**TG 16:0_18:3_20:5**

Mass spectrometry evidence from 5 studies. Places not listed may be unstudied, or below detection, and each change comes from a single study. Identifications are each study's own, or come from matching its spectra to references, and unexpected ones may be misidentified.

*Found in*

skeletal muscle (Danio rerio) [1 study]
whole body (Haemonchus contortus) [1 study]
blood plasma (Homo sapiens) [1 study]
blood plasma (Mus musculus) [1 study]
liver (Mus musculus) [1 study]